== Protein composition of crude honeybee (Apis mellifera) venom from Kırklareli Kofçaz, Türkiye ==

Crude venom was collected from Apis mellifera colonies in the Kofçaz district of Kırklareli in Turkish Thrace. It was digested with trypsin and measured by label-free LC–MS/MS. Melittin, a small membrane-disrupting peptide, is the main active component of bee venom, alongside phospholipase A2, hyaluronidase and neuroactive peptides such as apamin. Replicates are repeated injections of one venom sample.

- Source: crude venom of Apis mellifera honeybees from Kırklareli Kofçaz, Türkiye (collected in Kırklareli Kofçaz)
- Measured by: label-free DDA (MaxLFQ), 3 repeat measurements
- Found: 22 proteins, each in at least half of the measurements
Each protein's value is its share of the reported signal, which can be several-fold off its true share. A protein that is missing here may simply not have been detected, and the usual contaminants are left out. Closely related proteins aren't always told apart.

- MELT Melittin [P01501]; 710000 ppm
- P00630 Phospholipase A2; 180000 ppm
- P01499 Mast cell degranulating peptide; 32000 ppm
- P02852 Secapin; 22000 ppm
- P01500 Apamin; 16000 ppm
- Q5BLY4 Icarapin-like; 8900 ppm
- P83563 Allergen Api m 6.03 / Api m 6.04; 8900 ppm
- 406146 Hyaluronidase [A0A7M7MTB6]; 5700 ppm
- Mrjp9 Major royal jelly protein 9 [A0A7M6W880]; 2500 ppm
- Pvf1 PVF1 variant 1 [A0A0N6XWR9]; 2000 ppm, seen in 2 of 3
- LOC724436 Phospholipase A2-like [A0A7M7LKE8]; 1400 ppm
- LOC408600 Nucleobindin-2 [A0A7M7III5]; 810 ppm
- 408808 Prosaposin isoform X1 [A0A7M7GQ60]; 790 ppm
- B2D0J5 Venom carboxylesterase-6; 750 ppm
- C0HLU0 Secapin-1; 650 ppm
- Mrjp2 Major royal jelly protein 2 [O77061]; 320 ppm
- Ppib Peptidyl-prolyl cis-trans isomerase [A0A7M6UEA8]; 290 ppm, seen in 2 of 3
- LOC102655788 Uncharacterized protein LOC102655788 [A0A7M7GP09]; 260 ppm
- A4 Apolipophorin-III-like protein [A0A8U1C068]; 240 ppm, seen in 2 of 3
- P56682 Chymotrypsin inhibitor; 200 ppm, seen in 2 of 3
- Mrjp8 Major royal jelly protein 8 [A0A8U1C100]; 180 ppm
- 724341 Endoplasmic reticulum resident protein 29 [A0A7M7LSQ8]; 83 ppm, seen in 2 of 3

Melittin and phospholipase A2 dominate, followed by mast cell degranulating peptide, secapin and apamin. In this venom the Api m 6 allergen ranks below apamin and is level with icarapin. Fewer proteins were quantified here than in some other bee venom samples, so low-abundance components may be under-represented.